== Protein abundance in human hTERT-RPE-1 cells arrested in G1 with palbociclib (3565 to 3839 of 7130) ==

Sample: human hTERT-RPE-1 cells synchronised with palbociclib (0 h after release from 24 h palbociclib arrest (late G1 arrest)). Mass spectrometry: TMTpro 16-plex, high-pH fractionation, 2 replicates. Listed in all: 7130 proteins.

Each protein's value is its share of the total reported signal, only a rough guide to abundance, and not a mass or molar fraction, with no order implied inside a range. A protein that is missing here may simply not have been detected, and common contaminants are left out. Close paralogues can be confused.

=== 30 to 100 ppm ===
- AATF, Protein AATF
- ACBD6, Acyl-CoA-binding domain-containing protein 6
- ACTR1B, Beta-centractin
- ADPGK, ADP-dependent glucokinase
- AGPAT5, 1-acyl-sn-glycerol-3-phosphate acyltransferase epsilon
- AKAP10, A-kinase anchor protein 10, mitochondrial
- ALDH6A1, Methylmalonate-semialdehyde/malonate-semialdehyde dehydrogenase [acylating], mitochondrial
- ANKRD52, Serine/threonine-protein phosphatase 6 regulatory ankyrin repeat subunit C
- APIP, Methylthioribulose-1-phosphate dehydratase
- APOO, MICOS complex subunit MIC26
- ARFIP2, Arfaptin-2
- ARGLU1, Arginine and glutamate-rich protein 1
- ARHGEF17, Rho guanine nucleotide exchange factor 17
- ARL2BP, ADP-ribosylation factor-like protein 2-binding protein
- ASF1A, Histone chaperone ASF1A
- ATG5, Autophagy protein 5
- ATL2, Atlastin-2
- ATP6V0A2, V-type proton ATPase 116 kDa subunit a 2
- BAZ2A, Bromodomain adjacent to zinc finger domain protein 2A
- BCL2L1, Bcl-2-like protein 1
- BECN1, Beclin-1
- BIN3, Bridging integrator 3
- BNIP1, Vesicle transport protein SEC20
- BPGM, Bisphosphoglycerate mutase
- BRK1, Protein BRICK1
- C11orf98, Uncharacterized protein C11orf98
- C14orf119, Uncharacterized protein C14orf119
- CAND2, Cullin-associated NEDD8-dissociated protein 2
- CASP3, Caspase-3
- CASP4, Caspase-4
- CASP6, Caspase-6
- CCDC90B, Coiled-coil domain-containing protein 90B, mitochondrial
- CDC37L1, Hsp90 co-chaperone Cdc37-like 1
- CEP290, Centrosomal protein of 290 kDa
- CEP350, Centrosome-associated protein 350
- CEP55, Centrosomal protein of 55 kDa
- CEP85, Centrosomal protein of 85 kDa
- CFAP97, Cilia- and flagella-associated protein 97
- CHML, Rab proteins geranylgeranyltransferase component A 2
- CHMP4A, Charged multivesicular body protein 4a
- CKAP2, Cytoskeleton-associated protein 2
- CKAP2L, Cytoskeleton-associated protein 2-like
- CNOT10, CCR4-NOT transcription complex subunit 10
- CNOT4, CCR4-NOT transcription complex subunit 4
- COA3, Cytochrome c oxidase assembly factor 3 homolog, mitochondrial
- COBLL1, Cordon-bleu protein-like 1
- CORO7, Coronin-7
- CRIP2, Cysteine-rich protein 2
- CRYZL1, Quinone oxidoreductase-like protein 1
- CTSZ, Cathepsin Z
- CTU2, Cytoplasmic tRNA 2-thiolation protein 2
- CWC15, Spliceosome-associated protein CWC15 homolog
- DCAF1, DDB1- and CUL4-associated factor 1
- DCAF7, DDB1- and CUL4-associated factor 7
- DCUN1D5, DCN1-like protein 5
- DHODH, Dihydroorotate dehydrogenase (quinone), mitochondrial
- DHX32, Putative pre-mRNA-splicing factor ATP-dependent RNA helicase DHX32
- DIABLO, Diablo IAP-binding mitochondrial protein
- DNAJB14, DnaJ homolog subfamily B member 14
- DNAJC16, DnaJ homolog subfamily C member 16
- DPH5, Diphthine methyl ester synthase
- E2F4, Transcription factor E2F4
- ECI1, Enoyl-CoA delta isomerase 1, mitochondrial
- ECSIT, Evolutionarily conserved signaling intermediate in Toll pathway, mitochondrial
- ECT2, Protein ECT2
- EDRF1, Erythroid differentiation-related factor 1
- EHMT2, Histone-lysine N-methyltransferase EHMT2
- EIF1, Eukaryotic translation initiation factor 1
- EMC10, ER membrane protein complex subunit 10
- EMC2, ER membrane protein complex subunit 2
- EMC8, ER membrane protein complex subunit 8
- EML2, Echinoderm microtubule-associated protein-like 2
- ERGIC3, Endoplasmic reticulum-Golgi intermediate compartment protein 3
- ERRFI1, ERBB receptor feedback inhibitor 1
- EXOSC1, Exosome complex component CSL4
- EXOSC2, Exosome complex component RRP4
- EXOSC9, Exosome complex component RRP45
- FADS1, Acyl-CoA (8-3)-desaturase
- FAM83G, Protein FAM83G
- FDXR, NADPH:adrenodoxin oxidoreductase, mitochondrial
- FNBP1L, Formin-binding protein 1-like
- FYTTD1, UAP56-interacting factor
- GATAD2B, Transcriptional repressor p66-beta
- GGA3, ADP-ribosylation factor-binding protein GGA3
- GJA1, Gap junction alpha-1 protein
- GLIPR2, Golgi-associated plant pathogenesis-related protein 1
- GNA12, Guanine nucleotide-binding protein subunit alpha-12
- GNAI3, Guanine nucleotide-binding protein G(i) subunit alpha-3
- GPAA1, GPI-anchor transamidase component GPAA1
- GPATCH11, G patch domain-containing protein 11
- GPD1L, Glycerol-3-phosphate dehydrogenase 1-like protein
- GTF3A, Transcription factor IIIA
- GTF3C5, General transcription factor 3C polypeptide 5
- GTPBP10, GTP-binding protein 10
- HGH1, Protein HGH1 homolog
- HINT2, Adenosine 5'-monophosphoramidase HINT2
- HLA-A, HLA class I histocompatibility antigen, A alpha chain
- HMG20B, SWI/SNF-related matrix-associated actin-dependent regulator of chromatin subfamily E member 1-related
- HSBP1, Heat shock factor-binding protein 1
- HTRA2, Serine protease HTRA2, mitochondrial
- HYCC1, Hyccin
- IFT172, Intraflagellar transport protein 172 homolog
- INTS12, Integrator complex subunit 12
- INTS8, Integrator complex subunit 8
- IRF2BP1, Interferon regulatory factor 2-binding protein 1
- JMJD6, Bifunctional arginine demethylase and lysyl-hydroxylase JMJD6
- KCNN4, Intermediate conductance calcium-activated potassium channel protein 4
- KCTD12, BTB/POZ domain-containing protein KCTD12
- KGD4, Alpha-ketoglutarate dehydrogenase component 4
- KHDRBS3, KH domain-containing, RNA-binding, signal transduction-associated protein 3
- KIAA0513, Uncharacterized protein KIAA0513
- KLC4, Kinesin light chain 4
- KRIT1, Krev interaction trapped protein 1
- LEO1, RNA polymerase-associated protein LEO1
- LIN7C, Protein lin-7 homolog C
- LIPA, Lysosomal acid lipase/cholesteryl ester hydrolase
- LPCAT4, Lysophospholipid acyltransferase LPCAT4
- LSM14B, Protein LSM14 homolog B
- LSM6, U6 snRNA-associated Sm-like protein LSm6
- MAIP1, m-AAA protease-interacting protein 1, mitochondrial
- MAN1A2, Mannosyl-oligosaccharide 1,2-alpha-mannosidase IB
- MAP1LC3B, Microtubule-associated protein 1 light chain 3 beta
- MAP2K4, Dual specificity mitogen-activated protein kinase kinase 4
- MBOAT7, Membrane-bound acylglycerophosphatidylinositol O-acyltransferase MBOAT7
- MCM3AP, Germinal-center associated nuclear protein
- MECP2, Methyl-CpG-binding protein 2
- MEMO1, Protein MEMO1
- MGAT4B, Alpha-1,3-mannosyl-glycoprotein 4-beta-N-acetylglucosaminyltransferase B
- MGME1, Mitochondrial genome maintenance exonuclease 1
- Mgu, Uroporphyrinogen-III synthase
- MICOS13, MICOS complex subunit MIC13
- MOCS3, Adenylyltransferase and sulfurtransferase MOCS3
- MOSPD2, Motile sperm domain-containing protein 2
- MPI, Mannose-6-phosphate isomerase
- MRM3, rRNA methyltransferase 3, mitochondrial
- MRPL14, Large ribosomal subunit protein uL14m
- MRPL21, Large ribosomal subunit protein bL21m
- MRPL22, Large ribosomal subunit protein uL22m
- MRPL30, Large ribosomal subunit protein uL30m
- MRPL41, Large ribosomal subunit protein mL41
- MRPS18A, Large ribosomal subunit protein mL66
- MRPS2, Small ribosomal subunit protein uS2m
- MRPS34, Small ribosomal subunit protein mS34
- MTG1, Mitochondrial ribosome-associated GTPase 1
- MTMR14, Phosphatidylinositol-3,5-bisphosphate 3-phosphatase MTMR14
- MTMR9, Myotubularin-related protein 9
- MXRA7, Matrix-remodeling-associated protein 7
- MYD88, Myeloid differentiation primary response protein MyD88
- MYL6B, Myosin light chain 6B
- MYL9, Myosin regulatory light polypeptide 9
- NCAPG2, Condensin-2 complex subunit G2
- NDUFB5, NADH dehydrogenase [ubiquinone] 1 beta subcomplex subunit 5, mitochondrial
- NEGR1, Neuronal growth regulator 1
- NFU1, NFU1 iron-sulfur cluster scaffold homolog, mitochondrial
- NFX1, Transcriptional repressor NF-X1
- NLE1, Notchless protein homolog 1
- NQO2, Ribosyldihydronicotinamide dehydrogenase [quinone]
- NSA2, Ribosome biogenesis protein NSA2 homolog
- NSRP1, Nuclear speckle splicing regulatory protein 1
- NSUN5, 28S rRNA (cytosine-C(5))-methyltransferase
- NT5C, 5'(3')-deoxyribonucleotidase, cytosolic type
- NUDCD2, NudC domain-containing protein 2
- NUDT12, NAD-capped RNA hydrolase NUDT12
- NUDT16, U8 snoRNA-decapping enzyme
- NUMBL, Numb-like protein
- OGFR, Opioid growth factor receptor
- PCBD1, Pterin-4-alpha-carbinolamine dehydratase
- PCK2, Phosphoenolpyruvate carboxykinase [GTP], mitochondrial
- PDCD2, Programmed cell death protein 2
- PDCD4, Programmed cell death protein 4
- PDPK1, 3-phosphoinositide-dependent protein kinase 1
- PEX14, Peroxisomal membrane protein PEX14
- PEX5, Peroxisomal targeting signal 1 receptor
- PHACTR2, Phosphatase and actin regulator 2
- PLAUR, Urokinase plasminogen activator surface receptor
- PLD3, 5'-3' exonuclease PLD3
- PNISR, Arginine/serine-rich protein PNISR
- POGLUT2, Protein O-glucosyltransferase 2
- POLA2, DNA polymerase alpha subunit B
- POLD3, DNA polymerase delta subunit 3
- POLE4, DNA polymerase epsilon subunit 4
- POLG, DNA polymerase subunit gamma-1
- POLR2D, DNA-directed RNA polymerase II subunit RPB4
- POLR2J, DNA-directed RNA polymerase II subunit RPB11-a
- POLR3D, DNA-directed RNA polymerase III subunit RPC4
- PPAN, Suppressor of SWI4 1 homolog
- PPIL4, Peptidyl-prolyl cis-trans isomerase-like 4
- PPP2CA, Serine/threonine-protein phosphatase 2A catalytic subunit alpha isoform
- PRCP, Lysosomal Pro-X carboxypeptidase
- PRKAA1, 5'-AMP-activated protein kinase catalytic subunit alpha-1
- PTPRF, Receptor-type tyrosine-protein phosphatase F
- PTPRJ, Receptor-type tyrosine-protein phosphatase eta
- PTX3, Pentraxin-related protein PTX3
- PUS7L, Pseudouridylate synthase PUS7L
- QDPR, Dihydropteridine reductase
- QTRT1, Queuine tRNA-ribosyltransferase catalytic subunit 1
- RACGAP1, Rac GTPase-activating protein 1
- RALB, Ras-related protein Ral-B
- RANBP9, Ran-binding protein 9
- RBFOX2, RNA binding protein fox-1 homolog 2
- RBPJ, Recombining binding protein suppressor of hairless
- RHOT1, Mitochondrial Rho GTPase 1
- RIOX2, Ribosomal oxygenase 2
- RNPS1, RNA-binding protein with serine-rich domain 1
- ROR1, Inactive tyrosine-protein kinase transmembrane receptor ROR1
- RPAP1, RNA polymerase II-associated protein 1
- RPS6KA1, Ribosomal protein S6 kinase alpha-1
- RRAS2, Ras-related protein R-Ras2
- RRP7A, Ribosomal RNA-processing protein 7 homolog A
- RWDD1, RWD domain-containing protein 1
- SAMD4B, Protein Smaug homolog 2
- SAP30BP, SAP30-binding protein
- SARS2, Serine--tRNA ligase, mitochondrial
- SCAF8, SR-related and CTD-associated factor 8
- SCLY, Selenocysteine lyase
- SECISBP2L, Selenocysteine insertion sequence-binding protein 2-like
- SEMA3C, Semaphorin-3C
- SH3BP1, SH3 domain-binding protein 1
- SHKBP1, SH3KBP1-binding protein 1
- SLC25A6, ADP/ATP translocase 3
- SLC7A5, Large neutral amino acids transporter small subunit 1
- SLX9, Ribosome biogenesis protein SLX9 homolog
- SMAP2, Stromal membrane-associated protein 2
- SMARCD2, SWI/SNF-related matrix-associated actin-dependent regulator of chromatin subfamily D member 2
- SNX18, Sorting nexin-18
- SPAG5, Sperm-associated antigen 5
- SPIN1, Spindlin-1
- SPRYD4, SPRY domain-containing protein 4
- SRCAP, Helicase SRCAP
- SRP19, Signal recognition particle 19 kDa protein
- STK4, Serine/threonine-protein kinase 4
- STXBP5, Syntaxin-binding protein 5
- SYDE1, Rho GTPase-activating protein SYDE1
- SYNJ1, Synaptojanin-1
- TARS2, Threonine--tRNA ligase, mitochondrial
- TAX1BP3, Tax1-binding protein 3
- TBCEL, Tubulin-specific chaperone cofactor E-like protein
- TDRD3, Tudor domain-containing protein 3
- TENT4B, Terminal nucleotidyltransferase 4B
- TFB1M, Dimethyladenosine transferase 1, mitochondrial
- THOC3, THO complex subunit 3
- TIMM21, Mitochondrial import inner membrane translocase subunit Tim21
- TIMM8A, Mitochondrial import inner membrane translocase subunit Tim8 A
- TIMM9, Mitochondrial import inner membrane translocase subunit Tim9
- TJAP1, Tight junction-associated protein 1
- TK1, Thymidine kinase, cytosolic
- TMEM126A, Transmembrane protein 126A
- TMEM192, Transmembrane protein 192
- TMEM230, Transmembrane protein 230
- TMEM245, Transmembrane protein 245
- TOE1, Target of EGR1 protein 1
- TRA2A, Transformer-2 protein homolog alpha
- TRIM5, Tripartite motif-containing protein 5
- TRMT5, tRNA (guanine(37)-N(1))-methyltransferase
- TRNT1, CCA tRNA nucleotidyltransferase 1, mitochondrial
- TSPYL1, Testis-specific Y-encoded-like protein 1
- TST, Thiosulfate sulfurtransferase
- TTC17, Tetratricopeptide repeat protein 17
- TTPAL, Alpha-tocopherol transfer protein-like
- TUBGCP4, Gamma-tubulin complex component 4
- TUFT1, Tuftelin
- UBL4A, Ubiquitin-like protein 4A
- UGGT2, UDP-glucose:glycoprotein glucosyltransferase 2
- UPP1, Uridine phosphorylase 1
- VAMP5, Vesicle-associated membrane protein 5
- VPS26B, Vacuolar protein sorting-associated protein 26B
- VPS8, Vacuolar protein sorting-associated protein 8 homolog
- VRK2, Serine/threonine-protein kinase VRK2
- WDR45B, WD repeat domain phosphoinositide-interacting protein 3
- WDR77, Methylosome protein WDR77
- WLS, Protein wntless homolog
- XIAP, E3 ubiquitin-protein ligase XIAP
- ZFP91, E3 ubiquitin-protein ligase ZFP91
- ZGPAT, Zinc finger CCCH-type with G patch domain-containing protein
- ZNF512B, Zinc finger protein 512B